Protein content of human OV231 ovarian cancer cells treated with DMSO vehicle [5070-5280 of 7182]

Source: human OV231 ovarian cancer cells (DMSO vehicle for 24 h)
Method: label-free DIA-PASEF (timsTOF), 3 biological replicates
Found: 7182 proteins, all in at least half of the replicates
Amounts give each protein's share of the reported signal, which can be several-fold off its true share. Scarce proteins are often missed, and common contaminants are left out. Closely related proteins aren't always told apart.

Fructose-2,6-bisphosphatase TIGAR (TIGAR) [Q9NQ88]: 16 ppm; RING finger protein 214 (RNF214) [Q8ND24]: 16 ppm; Syntaxin-16 (STX16) [O14662]: 16 ppm; Slit homolog 2 protein (SLIT2) [O94813]: 16 ppm; Forkhead box protein J3 (FOXJ3) [Q9UPW0]: 16 ppm; AP2-associated protein kinase 1 (AAK1) [Q2M2I8]: 16 ppm; Non-receptor tyrosine-protein kinase TYK2 (TYK2) [P29597]: 16 ppm; Protein CIP2A (CIP2A) [Q8TCG1]: 16 ppm; TLE family member 5 (TLE5) [Q08117]: 16 ppm; Protein SCAI (SCAI) [Q8N9R8]: 16 ppm; COMM domain-containing protein 3 (COMMD3) [Q9UBI1]: 16 ppm.
[Pyruvate dehydrogenase (acetyl-transferring)] kinase isozyme 2, mitochondrial (PDK2) [Q15119]: 16 ppm; Serine protease FAM111B (FAM111B) [Q6SJ93]: 16 ppm; 5'-deoxynucleotidase HDDC2 (HDDC2) [Q7Z4H3]: 16 ppm; Coiled-coil domain-containing protein 43 (CCDC43) [Q96MW1]: 16 ppm; Phospholipase DDHD1 (DDHD1) [Q8NEL9]: 16 ppm; WD repeat-containing protein WRAP73 (WRAP73) [Q9P2S5]: 16 ppm; Mediator of RNA polymerase II transcription subunit 16 (MED16) [Q9Y2X0]: 16 ppm; Trinucleotide repeat-containing gene 6B protein (TNRC6B) [Q9UPQ9]: 16 ppm; NAD-capped RNA hydrolase NUDT12 (NUDT12) [Q9BQG2]: 16 ppm; Kinetochore protein Spc25 (SPC25) [Q9HBM1]: 16 ppm; ATP-dependent DNA helicase Q1 (RECQL) [P46063]: 16 ppm.
Lymphocyte function-associated antigen 3 (CD58) [P19256]: 16 ppm; Rhotekin (RTKN) [Q9BST9]: 16 ppm; Probable helicase with zinc finger domain (HELZ) [P42694]: 16 ppm; UPF0696 protein C11orf68 (C11orf68) [Q9H3H3]: 16 ppm; Coiled-coil domain-containing protein 97 (CCDC97) [Q96F63]: 16 ppm; 6-phosphofructo-2-kinase/fructose-2,6-bisphosphatase 2 (PFKFB2) [O60825]: 16 ppm; Collagen alpha-1(XI) chain (COL11A1) [P12107]: 16 ppm; Tetratricopeptide repeat protein 27 (TTC27) [Q6P3X3]: 16 ppm; GTP-binding protein 1 (GTPBP1) [O00178]: 16 ppm; Epidermal growth factor receptor substrate 15 (EPS15) [P42566]: 16 ppm; Centrosomal protein of 97 kDa (CEP97) [Q8IW35]: 16 ppm.
Cyclin-G-associated kinase (GAK) [O14976]: 16 ppm; Surfeit locus protein 2 (SURF2) [Q15527]: 16 ppm; Origin recognition complex subunit 6 (ORC6) [Q9Y5N6]: 16 ppm; A-kinase anchor protein 13 (AKAP13) [Q12802]: 16 ppm; AP-5 complex subunit mu-1 (AP5M1) [Q9H0R1]: 16 ppm; tRNA (guanine(37)-N(1))-methyltransferase (TRMT5) [Q32P41]: 16 ppm; Inositol-tetrakisphosphate 1-kinase (ITPK1) [Q13572]: 16 ppm; Anaphase-promoting complex subunit 4 (ANAPC4) [Q9UJX5]: 16 ppm; Opioid growth factor receptor-like protein 1 (OGFRL1) [Q5TC84]: 16 ppm; Zinc finger protein 668 (ZNF668) [Q96K58]: 16 ppm; DNA-directed RNA polymerase III subunit RPC5 (POLR3E) [Q9NVU0]: 16 ppm.
Chromatin modification-related protein MEAF6 (MEAF6) [Q9HAF1]: 16 ppm; Krueppel-like factor 12 (KLF12) [Q9Y4X4]: 16 ppm; Ataxin-2 (ATXN2) [Q99700]: 16 ppm; ATP-binding cassette sub-family C member 5 (ABCC5) [O15440]: 16 ppm; Zinc finger and BTB domain-containing protein 4 (ZBTB4) [Q9P1Z0]: 16 ppm; Roquin-2 (RC3H2) [Q9HBD1]: 16 ppm; Serine/threonine-protein kinase 38 (STK38) [Q15208]: 16 ppm; Terminal uridylyltransferase 7 (TUT7) [Q5VYS8]: 16 ppm; Na(+)/H(+) exchange regulatory cofactor NHE-RF2 (NHERF2) [Q15599]: 16 ppm; RAC-beta serine/threonine-protein kinase (AKT2) [P31751]: 16 ppm; rRNA methyltransferase 2, mitochondrial (MRM2) [Q9UI43]: 16 ppm.
Zinc finger protein AEBP2 (AEBP2) [Q6ZN18]: 16 ppm; Ankyrin repeat domain-containing protein SOWAHC (SOWAHC) [Q53LP3]: 16 ppm; Tubulin--tyrosine ligase (TTL) [Q8NG68]: 16 ppm; Alpha-adducin (ADD1) [P35611]: 16 ppm; Breast cancer type 2 susceptibility protein (BRCA2) [P51587]: 16 ppm; Dymeclin (DYM) [Q7RTS9]: 16 ppm; Nesprin-3 (SYNE3) [Q6ZMZ3]: 16 ppm; POZ-, AT hook-, and zinc finger-containing protein 1 (PATZ1) [Q9HBE1]: 16 ppm; Thioredoxin domain-containing protein 11 (TXNDC11) [Q6PKC3]: 16 ppm; DNA-directed RNA polymerases I, II, and III subunit RPABC4 (POLR2K) [P53803]: 15 ppm; Outer kinetochore KNL1 complex subunit ZWINT (ZWINT) [O95229]: 15 ppm.
Ubiquitin carboxyl-terminal hydrolase 13 (USP13) [Q92995]: 15 ppm; Calcium release-activated calcium channel protein 1 (ORAI1) [Q96D31]: 15 ppm; Sorting nexin-18 (SNX18) [Q96RF0]: 15 ppm; Immunoglobulin superfamily member 3 (IGSF3) [O75054]: 15 ppm; KAT8 regulatory NSL complex subunit 2 (KANSL2) [Q9H9L4]: 15 ppm; Serine protease FAM111A (FAM111A) [Q96PZ2]: 15 ppm; UDP-glucose:glycoprotein glucosyltransferase 2 (UGGT2) [Q9NYU1]: 15 ppm; Mitochondrial inner membrane protease subunit 2 (IMMP2L) [Q96T52]: 15 ppm; Mediator of RNA polymerase II transcription subunit 8 (MED8) [Q96G25]: 15 ppm; Ethanolaminephosphotransferase 1 (SELENOI) [Q9C0D9]: 15 ppm; Neural cell adhesion molecule 2 (NCAM2) [O15394]: 15 ppm.
Centromere protein M (CENPM) [Q9NSP4]: 15 ppm; E3 ubiquitin-protein ligase RNF126 (RNF126) [Q9BV68]: 15 ppm; Cyclin-Y (CCNY) [Q8ND76]: 15 ppm; Actin-binding protein WASF1 (WASF1) [Q92558]: 15 ppm; DnaJ homolog subfamily A member 4 (DNAJA4) [Q8WW22]: 15 ppm; Carbonyl reductase [NADPH] 3 (CBR3) [O75828]: 15 ppm; Sorting nexin-21 (SNX21) [Q969T3]: 15 ppm; Histone-lysine N-methyltransferase SETDB1 (SETDB1) [Q15047]: 15 ppm; COMM domain-containing protein 10 (COMMD10) [Q9Y6G5]: 15 ppm; Ribonuclease H1 (RNASEH1) [O60930]: 15 ppm; Transcription initiation factor TFIID subunit 8 (TAF8) [Q7Z7C8]: 15 ppm.
Probable ATP-dependent RNA helicase DHX35 (DHX35) [Q9H5Z1]: 15 ppm; Non-receptor tyrosine-protein kinase TNK1 (TNK1) [Q13470]: 15 ppm; Phosphomevalonate kinase (PMVK) [Q15126]: 15 ppm; 3-oxoacyl-[acyl-carrier-protein] reductase (CBR4) [Q8N4T8]: 15 ppm; Serine/threonine-protein kinase haspin (HASPIN) [Q8TF76]: 15 ppm; Calcium/calmodulin-dependent protein kinase type 1 (CAMK1) [Q14012]: 15 ppm; Unconventional myosin-Ie (MYO1E) [Q12965]: 15 ppm; tRNA-dihydrouridine(20) synthase [NAD(P)+]-like (DUS2) [Q9NX74]: 15 ppm; Ubiquitin carboxyl-terminal hydrolase 19 (USP19) [O94966]: 15 ppm; N-acetylglucosamine-1-phosphotransferase subunit gamma (GNPTG) [Q9UJJ9]: 15 ppm; Exocyst complex component 3 (EXOC3) [O60645]: 15 ppm.
Zinc finger protein 691 (ZNF691) [Q5VV52]: 15 ppm; Telomerase RNA component interacting RNase (TRIR) [Q9BQ61]: 15 ppm; Thioredoxin-like protein 4A (TXNL4A) [P83876]: 15 ppm; Glutathione hydrolase 7 (GGT7) [Q9UJ14]: 15 ppm; Interferon-induced 35 kDa protein (IFI35) [P80217]: 15 ppm; DNA primase large subunit (PRIM2) [P49643]: 15 ppm; DCN1-like protein 5 (DCUN1D5) [Q9BTE7]: 15 ppm; F-box only protein 38 (FBXO38) [Q6PIJ6]: 15 ppm; Spermine synthase (SMS) [P52788]: 15 ppm; Mitochondrial import receptor subunit TOM6 homolog (TOMM6) [Q96B49]: 15 ppm; Cyclic AMP-dependent transcription factor ATF-2 (ATF2) [P15336]: 15 ppm.
CLIP-associating protein 1 (CLASP1) [Q7Z460]: 15 ppm; TELO2-interacting protein 1 homolog (TTI1) [O43156]: 15 ppm; Nuclear receptor coactivator 6 (NCOA6) [Q14686]: 15 ppm; Protein FAM204A (FAM204A) [Q9H8W3]: 15 ppm; Nuclear receptor 2C2-associated protein (NR2C2AP) [Q86WQ0]: 15 ppm; NADH dehydrogenase [ubiquinone] 1 alpha subcomplex subunit 3 (NDUFA3) [O95167]: 15 ppm; tRNA pseudouridine synthase Pus10 (PUS10) [Q3MIT2]: 15 ppm; Sentrin-specific protease 7 (SENP7) [Q9BQF6]: 15 ppm; RNA ligase 1 (RLIG1) [Q8N999]: 15 ppm; Serine/threonine-protein kinase RIO1 (RIOK1) [Q9BRS2]: 15 ppm; Glycerol-3-phosphate dehydrogenase 1-like protein (GPD1L) [Q8N335]: 15 ppm.
A-kinase anchor protein 9 (AKAP9) [Q99996]: 15 ppm; Phospholipase D2 (PLD2) [O14939]: 15 ppm; Phosphatidylinositol 5-phosphate 4-kinase type-2 alpha (PIP4K2A) [P48426]: 15 ppm; Band 4.1-like protein 3 (EPB41L3) [Q9Y2J2]: 15 ppm; Leucine-rich repeat flightless-interacting protein 1 (LRRFIP1) [Q32MZ4]: 15 ppm; UBX domain-containing protein 7 (UBXN7) [O94888]: 15 ppm; tRNA-dihydrouridine(47) synthase [NAD(P)(+)]-like (DUS3L) [Q96G46]: 15 ppm; Tetratricopeptide repeat protein 4 (TTC4) [O95801]: 15 ppm; Vesicle transport protein GOT1B (GOLT1B) [Q9Y3E0]: 15 ppm; Transcription factor Gibbin (AHDC1) [Q5TGY3]: 15 ppm; ERBB receptor feedback inhibitor 1 (ERRFI1) [Q9UJM3]: 15 ppm.
ER membrane protein complex subunit 9 (EMC9) [Q9Y3B6]: 15 ppm; Serine/threonine-protein phosphatase 6 regulatory subunit 1 (PPP6R1) [Q9UPN7]: 15 ppm; Protein LTV1 homolog (LTV1) [Q96GA3]: 15 ppm; Craniofacial development protein 1 (CFDP1) [Q9UEE9]: 15 ppm; Hereditary hemochromatosis protein (HFE) [Q30201]: 15 ppm; Mitochondrial ribosome-associated GTPase 2 (MTG2) [Q9H4K7]: 15 ppm; Heme-binding protein 2 (HEBP2) [Q9Y5Z4]: 15 ppm; Ankyrin repeat and BTB/POZ domain-containing protein 1 (ABTB1) [Q969K4]: 15 ppm; Spermatogenesis-defective protein 39 homolog (VIPAS39) [Q9H9C1]: 15 ppm; Serine/threonine-protein kinase N1 (PKN1) [Q16512]: 15 ppm; Cathepsin L2 (CTSV) [O60911]: 15 ppm.
Serine/threonine-protein kinase D2 (PRKD2) [Q9BZL6]: 15 ppm; Nuclear distribution protein nudE homolog 1 (NDE1) [Q9NXR1]: 15 ppm; Interferon-induced protein with tetratricopeptide repeats 5 (IFIT5) [Q13325]: 15 ppm; Homocysteine-responsive endoplasmic reticulum-resident ubiquitin-like domain member 1 protein (HERPUD1) [Q15011]: 15 ppm; Kinesin-like protein KIF3A (KIF3A) [Q9Y496]: 15 ppm; PRKC apoptosis WT1 regulator protein (PAWR) [Q96IZ0]: 15 ppm; Hepatocyte nuclear factor 3-alpha (FOXA1) [P55317]: 15 ppm; Glucose-induced degradation protein 8 homolog (GID8) [Q9NWU2]: 15 ppm; Transcription initiation factor IIB (GTF2B) [Q00403]: 15 ppm; Chromosome transmission fidelity protein 18 homolog (CHTF18) [Q8WVB6]: 15 ppm; Choline dehydrogenase, mitochondrial (CHDH) [Q8NE62]: 15 ppm.
Double-stranded RNA-specific editase 1 (ADARB1) [P78563]: 15 ppm; Spectrin beta chain, erythrocytic (SPTB) [P11277]: 15 ppm; Adenosine deaminase (ADA) [P00813]: 15 ppm; Uncharacterized protein CXorf38 (CXorf38) [Q8TB03]: 15 ppm; 1-phosphatidylinositol 4,5-bisphosphate phosphodiesterase gamma-1 (PLCG1) [P19174]: 15 ppm; Actin-binding LIM protein 1 (ABLIM1) [O14639]: 15 ppm; Coagulation factor VIII (F8) [P00451]: 15 ppm; Chromodomain-helicase-DNA-binding protein 9 (CHD9) [Q3L8U1]: 15 ppm; Ubiquitin carboxyl-terminal hydrolase 28 (USP28) [Q96RU2]: 15 ppm; Cyclic AMP-dependent transcription factor ATF-6 beta (ATF6B) [Q99941]: 15 ppm; RalBP1-associated Eps domain-containing protein 1 (REPS1) [Q96D71]: 15 ppm.
Centrosome-associated protein CEP250 (CEP250) [Q9BV73]: 15 ppm; AP-3 complex subunit sigma-1 (AP3S1) [Q92572]: 15 ppm; Geranylgeranyl transferase type-1 subunit beta (PGGT1B) [P53609]: 15 ppm; Cyclin-dependent kinase 2-interacting protein (CINP) [Q9BW66]: 15 ppm; GRB10-interacting GYF protein 2 (GIGYF2) [Q6Y7W6]: 15 ppm; Band 4.1-like protein 4B (EPB41L4B) [Q9H329]: 15 ppm; 1-acylglycerol-3-phosphate O-acyltransferase ABHD5 (ABHD5) [Q8WTS1]: 15 ppm; BRCA1-A complex subunit RAP80 (UIMC1) [Q96RL1]: 15 ppm; E3 ubiquitin-protein ligase RNF213 (RNF213) [Q63HN8]: 15 ppm; Protein SHQ1 homolog (SHQ1) [Q6PI26]: 15 ppm; UAP56-interacting factor (FYTTD1) [Q96QD9]: 15 ppm.
DNA ligase 1 (LIG1) [P18858]: 15 ppm; Neuroligin-2 (NLGN2) [Q8NFZ4]: 15 ppm; Sorting nexin-1 (SNX1) [Q13596]: 15 ppm; Dual specificity mitogen-activated protein kinase kinase 4 (MAP2K4) [P45985]: 14 ppm; Myopalladin (MYPN) [Q86TC9]: 14 ppm; Microtubule cross-linking factor 1 (MTCL1) [Q9Y4B5]: 14 ppm; Sulfate transporter (SLC26A2) [P50443]: 14 ppm; InaD-like protein (PATJ) [Q8NI35]: 14 ppm; Protease-associated domain-containing protein 1 (PRADC1) [Q9BSG0]: 14 ppm; Phospholipase D1 (PLD1) [Q13393]: 14 ppm; Lariat debranching enzyme (DBR1) [Q9UK59]: 14 ppm.
Lysosomal phospholipase A and acyltransferase (PLA2G15) [Q8NCC3]: 14 ppm; Dynein light chain 2, cytoplasmic (DYNLL2) [Q96FJ2]: 14 ppm; WD repeat domain phosphoinositide-interacting protein 3 (WDR45B) [Q5MNZ6]: 14 ppm; Protein misato homolog 1 (MSTO1) [Q9BUK6]: 14 ppm; Oxysterol-binding protein-related protein 11 (OSBPL11) [Q9BXB4]: 14 ppm; Proteasome activator complex subunit 4 (PSME4) [Q14997]: 14 ppm; Zinc finger FYVE domain-containing protein 26 (ZFYVE26) [Q68DK2]: 14 ppm; Cytosolic Fe-S cluster assembly factor NUBP1 (NUBP1) [P53384]: 14 ppm; NACHT, LRR and PYD domains-containing protein 2 (NLRP2) [Q9NX02]: 14 ppm; Ran-binding protein 3 (RANBP3) [Q9H6Z4]: 14 ppm; Paxillin (PXN) [P49023]: 14 ppm.
Fatty acid desaturase 3 (FADS3) [Q9Y5Q0]: 14 ppm; Zinc finger protein 292 (ZNF292) [O60281]: 14 ppm; ERO1-like protein beta (ERO1B) [Q86YB8]: 14 ppm; DNA topoisomerase 3-beta-1 (TOP3B) [O95985]: 14 ppm; Sulfiredoxin-1 (SRXN1) [Q9BYN0]: 14 ppm; TIMELESS-interacting protein (TIPIN) [Q9BVW5]: 14 ppm; HAUS augmin-like complex subunit 2 (HAUS2) [Q9NVX0]: 14 ppm; Coiled-coil domain-containing protein 25 (CCDC25) [Q86WR0]: 14 ppm; Rho-related GTP-binding protein RhoB (RHOB) [P62745]: 14 ppm; Intraflagellar transport protein 122 homolog (IFT122) [Q9HBG6]: 14 ppm; Proline-rich protein 12 (PRR12) [Q9ULL5]: 14 ppm.
rRNA-processing protein UTP23 homolog (UTP23) [Q9BRU9]: 14 ppm; Peroxiredoxin-like 2C (PRXL2C) [Q7RTV5]: 14 ppm.